# Protein composition of EDTA blood plasma from men without obstructive sleep apnea (1 to 219 of 439)

Venous EDTA plasma was collected from adult men in whom polysomnography or portable oximetry-based testing found no obstructive sleep apnea, meaning fewer than five apneas or hypopneas per hour of sleep. These men served as the reference group in a study of whether the repeated drops in blood oxygen during sleep apnea damage the endothelial glycocalyx, the sugar-rich layer that lines blood vessels. Undepleted plasma was digested and measured by label-free data-independent mass spectrometry.

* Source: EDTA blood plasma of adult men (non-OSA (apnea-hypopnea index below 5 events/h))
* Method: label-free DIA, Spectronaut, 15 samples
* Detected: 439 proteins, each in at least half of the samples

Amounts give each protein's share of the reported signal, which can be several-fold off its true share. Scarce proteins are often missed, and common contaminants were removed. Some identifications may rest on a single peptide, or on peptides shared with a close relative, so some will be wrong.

{"Rank": 1, "Gene name": "ALB", "Amount (%)": 25, "Found in": "15/15"}
{"Rank": 2, "Gene name": "P0DOX5", "Amount (%)": 12, "Found in": "15/15"}
{"Rank": 3, "Gene name": "APOA1", "Amount (%)": 6.7, "Found in": "15/15"}
{"Rank": 4, "Gene name": "TF", "Amount (%)": 4, "Found in": "15/15"}
{"Rank": 5, "Gene name": "IGHG2", "Amount (%)": 3.8, "Found in": "15/15"}
{"Rank": 6, "Gene name": "P0DOX7", "Amount (%)": 3, "Found in": "15/15"}
{"Rank": 7, "Gene name": "HP", "Amount (%)": 2.9, "Found in": "15/15"}
{"Rank": 8, "Gene name": "SERPINA1", "Amount (%)": 2.3, "Found in": "15/15"}
{"Rank": 9, "Gene name": "IGKC", "Amount (%)": 2.3, "Found in": "15/15"}
{"Rank": 10, "Gene name": "P0DOX8", "Amount (%)": 2.1, "Found in": "15/15"}
{"Rank": 11, "Gene name": "HPX", "Amount (%)": 2.1, "Found in": "15/15"}
{"Rank": 12, "Gene name": "IGHA1", "Amount (%)": 2, "Found in": "15/15"}
{"Rank": 13, "Gene name": "P0DOX2", "Amount (%)": 1.9, "Found in": "15/15"}
{"Rank": 14, "Gene name": "FGB", "Amount (%)": 1.7, "Found in": "15/15"}
{"Rank": 15, "Gene name": "ORM1", "Amount (%)": 1.7, "Found in": "15/15"}
{"Rank": 16, "Gene name": "FGA", "Amount (%)": 1.6, "Found in": "15/15"}
{"Rank": 17, "Gene name": "TTR", "Amount (%)": 1.5, "Found in": "15/15"}
{"Rank": 18, "Gene name": "A2M", "Amount (%)": 1.3, "Found in": "15/15"}
{"Rank": 19, "Gene name": "FGG", "Amount (%)": 1.1, "Found in": "15/15"}
{"Rank": 20, "Gene name": "C3", "Amount (%)": 0.97, "Found in": "15/15"}
{"Rank": 21, "Gene name": "P0DOX6", "Amount (%)": 0.93, "Found in": "15/15"}
{"Rank": 22, "Gene name": "APOA2", "Amount (%)": 0.89, "Found in": "15/15"}
{"Rank": 23, "Gene name": "AHSG", "Amount (%)": 0.71, "Found in": "15/15"}
{"Rank": 24, "Gene name": "SERPINA3", "Amount (%)": 0.64, "Found in": "15/15"}
{"Rank": 25, "Gene name": "APOC3", "Amount (%)": 0.62, "Found in": "15/15"}
{"Rank": 26, "Gene name": "ORM2", "Amount (%)": 0.55, "Found in": "15/15"}
{"Rank": 27, "Gene name": "SERPINC1", "Amount (%)": 0.51, "Found in": "15/15"}
{"Rank": 28, "Gene name": "IGHG4", "Amount (%)": 0.48, "Found in": "15/15"}
{"Rank": 29, "Gene name": "C4A", "Amount (%)": 0.45, "Found in": "15/15"}
{"Rank": 30, "Gene name": "VTN", "Amount (%)": 0.43, "Found in": "15/15"}
{"Rank": 31, "Gene name": "CP", "Amount (%)": 0.43, "Found in": "15/15"}
{"Rank": 32, "Gene name": "SERPING1", "Amount (%)": 0.42, "Found in": "15/15"}
{"Rank": 33, "Gene name": "GC", "Amount (%)": 0.42, "Found in": "15/15"}
{"Rank": 34, "Gene name": "IGHG3", "Amount (%)": 0.4, "Found in": "15/15"}
{"Rank": 35, "Gene name": "IGLC3", "Amount (%)": 0.38, "Found in": "15/15"}
{"Rank": 36, "Gene name": "IGHM", "Amount (%)": 0.36, "Found in": "15/15"}
{"Rank": 37, "Gene name": "CLU", "Amount (%)": 0.35, "Found in": "15/15"}
{"Rank": 38, "Gene name": "APOH", "Amount (%)": 0.35, "Found in": "15/15"}
{"Rank": 39, "Gene name": "APOC1", "Amount (%)": 0.34, "Found in": "15/15"}
{"Rank": 40, "Gene name": "ITIH2", "Amount (%)": 0.33, "Found in": "15/15"}
{"Rank": 41, "Gene name": "KNG1", "Amount (%)": 0.33, "Found in": "15/15"}
{"Rank": 42, "Gene name": "IGKV3-11", "Amount (%)": 0.32, "Found in": "15/15"}
{"Rank": 43, "Gene name": "APOB", "Amount (%)": 0.32, "Found in": "15/15"}
{"Rank": 44, "Gene name": "A1BG", "Amount (%)": 0.31, "Found in": "15/15"}
{"Rank": 45, "Gene name": "IGKV3-20", "Amount (%)": 0.3, "Found in": "15/15"}
{"Rank": 46, "Gene name": "ITIH4", "Amount (%)": 0.27, "Found in": "15/15"}
{"Rank": 47, "Gene name": "APOA4", "Amount (%)": 0.27, "Found in": "15/15"}
{"Rank": 48, "Gene name": "KLKB1", "Amount (%)": 0.27, "Found in": "15/15"}
{"Rank": 49, "Gene name": "IGKV2D-29", "Amount (%)": 0.26, "Found in": "15/15"}
{"Rank": 50, "Gene name": "C4BPA", "Amount (%)": 0.25, "Found in": "15/15"}
{"Rank": 51, "Gene name": "AMBP", "Amount (%)": 0.25, "Found in": "15/15"}
{"Rank": 52, "Gene name": "HRG", "Amount (%)": 0.24, "Found in": "15/15"}
{"Rank": 53, "Gene name": "ITIH1", "Amount (%)": 0.23, "Found in": "15/15"}
{"Rank": 54, "Gene name": "F2", "Amount (%)": 0.22, "Found in": "15/15"}
{"Rank": 55, "Gene name": "IGKV4-1", "Amount (%)": 0.22, "Found in": "15/15"}
{"Rank": 56, "Gene name": "AFM", "Amount (%)": 0.2, "Found in": "15/15"}
{"Rank": 57, "Gene name": "CFH", "Amount (%)": 0.2, "Found in": "15/15"}
{"Rank": 58, "Gene name": "AZGP1", "Amount (%)": 0.19, "Found in": "15/15"}
{"Rank": 59, "Gene name": "APOE", "Amount (%)": 0.19, "Found in": "15/15"}
{"Rank": 60, "Gene name": "CFB", "Amount (%)": 0.18, "Found in": "15/15"}
{"Rank": 61, "Gene name": "AGT", "Amount (%)": 0.17, "Found in": "15/15"}
{"Rank": 62, "Gene name": "PLG", "Amount (%)": 0.16, "Found in": "15/15"}
{"Rank": 63, "Gene name": "IGHV3-73", "Amount (%)": 0.15, "Found in": "12/15"}
{"Rank": 64, "Gene name": "HBB", "Amount (%)": 0.14, "Found in": "15/15"}
{"Rank": 65, "Gene name": "FN1", "Amount (%)": 0.14, "Found in": "15/15"}
{"Rank": 66, "Gene name": "SERPINF2", "Amount (%)": 0.13, "Found in": "15/15"}
{"Rank": 67, "Gene name": "APOC2", "Amount (%)": 0.13, "Found in": "15/15"}
{"Rank": 68, "Gene name": "C1QC", "Amount (%)": 0.13, "Found in": "15/15"}
{"Rank": 69, "Gene name": "IGLC7", "Amount (%)": 0.12, "Found in": "15/15"}
{"Rank": 70, "Gene name": "PON1", "Amount (%)": 0.12, "Found in": "15/15"}
{"Rank": 71, "Gene name": "IGHV3-72", "Amount (%)": 0.12, "Found in": "15/15"}
{"Rank": 72, "Gene name": "APOD", "Amount (%)": 0.11, "Found in": "15/15"}
{"Rank": 73, "Gene name": "IGLL1", "Amount (%)": 0.11, "Found in": "15/15"}
{"Rank": 74, "Gene name": "SAA4", "Amount (%)": 0.11, "Found in": "15/15"}
{"Rank": 75, "Gene name": "GSN", "Amount (%)": 0.1, "Found in": "15/15"}
{"Rank": 76, "Gene name": "SERPIND1", "Amount (%)": 0.1, "Found in": "15/15"}
{"Rank": 77, "Gene name": "APCS", "Amount (%)": 0.1, "Found in": "15/15"}
{"Rank": 78, "Gene name": "HBA1", "Amount (%)": 0.1, "Found in": "15/15"}
{"Rank": 79, "Gene name": "C4B", "Amount (%)": 0.099, "Found in": "15/15"}
{"Rank": 80, "Gene name": "IGLV1-47", "Amount (%)": 0.096, "Found in": "15/15"}
{"Rank": 81, "Gene name": "IGHV1-69", "Amount (%)": 0.092, "Found in": "15/15"}
{"Rank": 82, "Gene name": "IGHV3-7", "Amount (%)": 0.088, "Found in": "15/15"}
{"Rank": 83, "Gene name": "C7", "Amount (%)": 0.085, "Found in": "15/15"}
{"Rank": 84, "Gene name": "IGHV3-74", "Amount (%)": 0.081, "Found in": "15/15"}
{"Rank": 85, "Gene name": "JCHAIN", "Amount (%)": 0.08, "Found in": "15/15"}
{"Rank": 86, "Gene name": "RBP4", "Amount (%)": 0.079, "Found in": "15/15"}
{"Rank": 87, "Gene name": "APOM", "Amount (%)": 0.078, "Found in": "15/15"}
{"Rank": 88, "Gene name": "C1QB", "Amount (%)": 0.071, "Found in": "15/15"}
{"Rank": 89, "Gene name": "PGLYRP2", "Amount (%)": 0.064, "Found in": "15/15"}
{"Rank": 90, "Gene name": "C9", "Amount (%)": 0.064, "Found in": "15/15"}
{"Rank": 91, "Gene name": "HPR", "Amount (%)": 0.062, "Found in": "15/15"}
{"Rank": 92, "Gene name": "IGLV3-9", "Amount (%)": 0.061, "Found in": "15/15"}
{"Rank": 93, "Gene name": "SERPINA6", "Amount (%)": 0.06, "Found in": "15/15"}
{"Rank": 94, "Gene name": "IGKV3D-20", "Amount (%)": 0.056, "Found in": "15/15"}
{"Rank": 95, "Gene name": "IGHV4-34", "Amount (%)": 0.055, "Found in": "15/15"}
{"Rank": 96, "Gene name": "CD5L", "Amount (%)": 0.054, "Found in": "15/15"}
{"Rank": 97, "Gene name": "CFHR1", "Amount (%)": 0.054, "Found in": "14/15"}
{"Rank": 98, "Gene name": "C5", "Amount (%)": 0.052, "Found in": "15/15"}
{"Rank": 99, "Gene name": "IGHV5-51", "Amount (%)": 0.046, "Found in": "15/15"}
{"Rank": 100, "Gene name": "IGHV5-10-1", "Amount (%)": 0.046, "Found in": "15/15"}
{"Rank": 101, "Gene name": "APOL1", "Amount (%)": 0.043, "Found in": "15/15"}
{"Rank": 102, "Gene name": "LPA", "Amount (%)": 0.042, "Found in": "15/15"}
{"Rank": 103, "Gene name": "C1S", "Amount (%)": 0.042, "Found in": "15/15"}
{"Rank": 104, "Gene name": "F12", "Amount (%)": 0.038, "Found in": "15/15"}
{"Rank": 105, "Gene name": "C8A", "Amount (%)": 0.037, "Found in": "15/15"}
{"Rank": 106, "Gene name": "IGLV7-43", "Amount (%)": 0.036, "Found in": "15/15"}
{"Rank": 107, "Gene name": "SERPINF1", "Amount (%)": 0.036, "Found in": "15/15"}
{"Rank": 108, "Gene name": "CFI", "Amount (%)": 0.035, "Found in": "15/15"}
{"Rank": 109, "Gene name": "LRG1", "Amount (%)": 0.035, "Found in": "15/15"}
{"Rank": 110, "Gene name": "C1R", "Amount (%)": 0.033, "Found in": "15/15"}
{"Rank": 111, "Gene name": "IGKV3D-15", "Amount (%)": 0.033, "Found in": "15/15"}
{"Rank": 112, "Gene name": "LUM", "Amount (%)": 0.032, "Found in": "15/15"}
{"Rank": 113, "Gene name": "C8B", "Amount (%)": 0.032, "Found in": "15/15"}
{"Rank": 114, "Gene name": "PROS1", "Amount (%)": 0.032, "Found in": "15/15"}
{"Rank": 115, "Gene name": "IGHV6-1", "Amount (%)": 0.032, "Found in": "15/15"}
{"Rank": 116, "Gene name": "IGHV3-49", "Amount (%)": 0.029, "Found in": "15/15"}
{"Rank": 117, "Gene name": "IGFALS", "Amount (%)": 0.029, "Found in": "15/15"}
{"Rank": 118, "Gene name": "IGKV1D-33/IGKV1-33", "Amount (%)": 0.026, "Found in": "15/15"}
{"Rank": 119, "Gene name": "CFHR3", "Amount (%)": 0.026, "Found in": "15/15"}
{"Rank": 120, "Gene name": "IGLV3-25", "Amount (%)": 0.025, "Found in": "15/15"}
{"Rank": 121, "Gene name": "IGHV1-24", "Amount (%)": 0.024, "Found in": "15/15"}
{"Rank": 122, "Gene name": "GPX3", "Amount (%)": 0.024, "Found in": "15/15"}
{"Rank": 123, "Gene name": "SERPINA4", "Amount (%)": 0.023, "Found in": "15/15"}
{"Rank": 124, "Gene name": "C1QA", "Amount (%)": 0.023, "Found in": "15/15"}
{"Rank": 125, "Gene name": "IGHV3-35", "Amount (%)": 0.022, "Found in": "15/15"}
{"Rank": 126, "Gene name": "C6", "Amount (%)": 0.022, "Found in": "15/15"}
{"Rank": 127, "Gene name": "IGKV2D-24/IGKV2-24", "Amount (%)": 0.021, "Found in": "15/15"}
{"Rank": 128, "Gene name": "C8G", "Amount (%)": 0.021, "Found in": "15/15"}
{"Rank": 129, "Gene name": "CPN2", "Amount (%)": 0.021, "Found in": "15/15"}
{"Rank": 130, "Gene name": "SERPINA7", "Amount (%)": 0.02, "Found in": "15/15"}
{"Rank": 131, "Gene name": "C2", "Amount (%)": 0.019, "Found in": "15/15"}
{"Rank": 132, "Gene name": "IGLV1-51", "Amount (%)": 0.016, "Found in": "15/15"}
{"Rank": 133, "Gene name": "CLEC3B", "Amount (%)": 0.016, "Found in": "15/15"}
{"Rank": 134, "Gene name": "IGLV3-21", "Amount (%)": 0.016, "Found in": "15/15"}
{"Rank": 135, "Gene name": "IGHV3-64D", "Amount (%)": 0.016, "Found in": "15/15"}
{"Rank": 136, "Gene name": "CPN1", "Amount (%)": 0.015, "Found in": "15/15"}
{"Rank": 137, "Gene name": "ITIH3", "Amount (%)": 0.015, "Found in": "15/15"}
{"Rank": 138, "Gene name": "IGLV3-19", "Amount (%)": 0.015, "Found in": "15/15"}
{"Rank": 139, "Gene name": "IGKV1-17", "Amount (%)": 0.014, "Found in": "15/15"}
{"Rank": 140, "Gene name": "CPB2", "Amount (%)": 0.014, "Found in": "15/15"}
{"Rank": 141, "Gene name": "IGKV1-5", "Amount (%)": 0.014, "Found in": "15/15"}
{"Rank": 142, "Gene name": "GPLD1", "Amount (%)": 0.013, "Found in": "15/15"}
{"Rank": 143, "Gene name": "APOF", "Amount (%)": 0.013, "Found in": "15/15"}
{"Rank": 144, "Gene name": "FBLN1", "Amount (%)": 0.013, "Found in": "15/15"}
{"Rank": 145, "Gene name": "IGLV8-61", "Amount (%)": 0.012, "Found in": "15/15"}
{"Rank": 146, "Gene name": "FCN3", "Amount (%)": 0.012, "Found in": "15/15"}
{"Rank": 147, "Gene name": "C4BPB", "Amount (%)": 0.012, "Found in": "15/15"}
{"Rank": 148, "Gene name": "SELENOP", "Amount (%)": 0.012, "Found in": "15/15"}
{"Rank": 149, "Gene name": "ATRN", "Amount (%)": 0.011, "Found in": "15/15"}
{"Rank": 150, "Gene name": "F10", "Amount (%)": 0.011, "Found in": "15/15"}
{"Rank": 151, "Gene name": "IGHV3-13", "Amount (%)": 0.011, "Found in": "15/15"}
{"Rank": 152, "Gene name": "ECM1", "Amount (%)": 0.011, "Found in": "15/15"}
{"Rank": 153, "Gene name": "LBP", "Amount (%)": 0.01, "Found in": "15/15"}
{"Rank": 154, "Gene name": "IGKV1-12/IGKV1D-12", "Amount (%)": 0.01, "Found in": "15/15"}
{"Rank": 155, "Gene name": "IGHV3-38", "Amount (%)": 0.0095, "Found in": "15/15"}
{"Rank": 156, "Gene name": "BTD", "Amount (%)": 0.0092, "Found in": "15/15"}
{"Rank": 157, "Gene name": "ABCB9", "Amount (%)": 0.0092, "Found in": "15/15"}
{"Rank": 158, "Gene name": "HABP2", "Amount (%)": 0.0091, "Found in": "15/15"}
{"Rank": 159, "Gene name": "IGLV2-14", "Amount (%)": 0.009, "Found in": "15/15"}
{"Rank": 160, "Gene name": "ST3GAL6", "Amount (%)": 0.0087, "Found in": "15/15"}
{"Rank": 161, "Gene name": "IGHV2-26", "Amount (%)": 0.0086, "Found in": "15/15"}
{"Rank": 162, "Gene name": "LCAT", "Amount (%)": 0.0085, "Found in": "15/15"}
{"Rank": 163, "Gene name": "IGLV6-57", "Amount (%)": 0.0084, "Found in": "15/15"}
{"Rank": 164, "Gene name": "P0DOX3", "Amount (%)": 0.0082, "Found in": "15/15"}
{"Rank": 165, "Gene name": "IGLV3-10", "Amount (%)": 0.0082, "Found in": "15/15"}
{"Rank": 166, "Gene name": "F13B", "Amount (%)": 0.008, "Found in": "15/15"}
{"Rank": 167, "Gene name": "IGKV2-28/IGKV2D-28", "Amount (%)": 0.0079, "Found in": "15/15"}
{"Rank": 168, "Gene name": "APOC4", "Amount (%)": 0.0077, "Found in": "15/15"}
{"Rank": 169, "Gene name": "IGLV2-8", "Amount (%)": 0.0077, "Found in": "15/15"}
{"Rank": 170, "Gene name": "GGH", "Amount (%)": 0.0072, "Found in": "15/15"}
{"Rank": 171, "Gene name": "F13A1", "Amount (%)": 0.0072, "Found in": "15/15"}
{"Rank": 172, "Gene name": "IGFBP3", "Amount (%)": 0.0071, "Found in": "15/15"}
{"Rank": 173, "Gene name": "PROC", "Amount (%)": 0.0071, "Found in": "15/15"}
{"Rank": 174, "Gene name": "F9", "Amount (%)": 0.007, "Found in": "15/15"}
{"Rank": 175, "Gene name": "CNDP1", "Amount (%)": 0.0069, "Found in": "15/15"}
{"Rank": 176, "Gene name": "SERPINA5", "Amount (%)": 0.0068, "Found in": "15/15"}
{"Rank": 177, "Gene name": "C1RL", "Amount (%)": 0.0064, "Found in": "15/15"}
{"Rank": 178, "Gene name": "IGHV3-15", "Amount (%)": 0.0061, "Found in": "15/15"}
{"Rank": 179, "Gene name": "PLTP", "Amount (%)": 0.006, "Found in": "15/15"}
{"Rank": 180, "Gene name": "BARD1", "Amount (%)": 0.0057, "Found in": "15/15"}
{"Rank": 181, "Gene name": "IGHV1-18", "Amount (%)": 0.0056, "Found in": "15/15"}
{"Rank": 182, "Gene name": "CFD", "Amount (%)": 0.0056, "Found in": "15/15"}
{"Rank": 183, "Gene name": "FETUB", "Amount (%)": 0.0054, "Found in": "15/15"}
{"Rank": 184, "Gene name": "BCHE", "Amount (%)": 0.0053, "Found in": "15/15"}
{"Rank": 185, "Gene name": "IGKV1-8", "Amount (%)": 0.0052, "Found in": "14/15"}
{"Rank": 186, "Gene name": "LGALS3BP", "Amount (%)": 0.0051, "Found in": "15/15"}
{"Rank": 187, "Gene name": "IGHV4-28", "Amount (%)": 0.005, "Found in": "15/15"}
{"Rank": 188, "Gene name": "MST1", "Amount (%)": 0.005, "Found in": "15/15"}
{"Rank": 189, "Gene name": "CFHR2", "Amount (%)": 0.0049, "Found in": "15/15"}
{"Rank": 190, "Gene name": "CFP", "Amount (%)": 0.0049, "Found in": "15/15"}
{"Rank": 191, "Gene name": "IGKJ1", "Amount (%)": 0.0049, "Found in": "15/15"}
{"Rank": 192, "Gene name": "F5", "Amount (%)": 0.0048, "Found in": "15/15"}
{"Rank": 193, "Gene name": "IGHV3-43", "Amount (%)": 0.0047, "Found in": "15/15"}
{"Rank": 194, "Gene name": "IGKV3D-7", "Amount (%)": 0.0047, "Found in": "14/15"}
{"Rank": 195, "Gene name": "IGLV2-18", "Amount (%)": 0.0047, "Found in": "15/15"}
{"Rank": 196, "Gene name": "IGHV4-30-2", "Amount (%)": 0.0044, "Found in": "15/15"}
{"Rank": 197, "Gene name": "IGHV1-46", "Amount (%)": 0.0044, "Found in": "15/15"}
{"Rank": 198, "Gene name": "SERPINA10", "Amount (%)": 0.0044, "Found in": "15/15"}
{"Rank": 199, "Gene name": "IGLV2-11", "Amount (%)": 0.0044, "Found in": "15/15"}
{"Rank": 200, "Gene name": "NT5C3B", "Amount (%)": 0.0044, "Found in": "15/15"}
{"Rank": 201, "Gene name": "IGKV1-27", "Amount (%)": 0.0044, "Found in": "15/15"}
{"Rank": 202, "Gene name": "IGHV1-2", "Amount (%)": 0.0044, "Found in": "15/15"}
{"Rank": 203, "Gene name": "ACTB", "Amount (%)": 0.0043, "Found in": "13/15"}
{"Rank": 204, "Gene name": "CDH5", "Amount (%)": 0.0042, "Found in": "15/15"}
{"Rank": 205, "Gene name": "IGKV1-16", "Amount (%)": 0.0042, "Found in": "15/15"}
{"Rank": 206, "Gene name": "IGKV1-39/IGKV1D-39", "Amount (%)": 0.0041, "Found in": "15/15"}
{"Rank": 207, "Gene name": "IGHV1-69D", "Amount (%)": 0.0041, "Found in": "14/15"}
{"Rank": 208, "Gene name": "IGLV9-49", "Amount (%)": 0.004, "Found in": "14/15"}
{"Rank": 209, "Gene name": "PROZ", "Amount (%)": 0.004, "Found in": "15/15"}
{"Rank": 210, "Gene name": "IGLV1-40", "Amount (%)": 0.0038, "Found in": "15/15"}
{"Rank": 211, "Gene name": "ITGAL", "Amount (%)": 0.0037, "Found in": "14/15"}
{"Rank": 212, "Gene name": "MASP1", "Amount (%)": 0.0037, "Found in": "15/15"}
{"Rank": 213, "Gene name": "HGFAC", "Amount (%)": 0.0037, "Found in": "15/15"}
{"Rank": 214, "Gene name": "TGFBI", "Amount (%)": 0.0036, "Found in": "15/15"}
{"Rank": 215, "Gene name": "HBD", "Amount (%)": 0.0035, "Found in": "15/15"}
{"Rank": 216, "Gene name": "SHBG", "Amount (%)": 0.0033, "Found in": "15/15"}
{"Rank": 217, "Gene name": "CD14", "Amount (%)": 0.0033, "Found in": "15/15"}
{"Rank": 218, "Gene name": "IGKV2-40/IGKV2D-40", "Amount (%)": 0.0033, "Found in": "15/15"}
{"Rank": 219, "Gene name": "IGHV4-4", "Amount (%)": 0.0033, "Found in": "15/15"}

The ranking is led by albumin, followed by immunoglobulins, apolipoprotein A-I, serotransferrin, haptoglobin and alpha-1-antitrypsin, which is typical of plasma that has not been depleted of its most abundant proteins. Because the sample was not depleted, the measurable proteins are mostly the abundant secreted liver and immune proteins; low-abundance proteins such as adiponectin, CD109 and the intracellular platelet protein talin-1 rank near the bottom.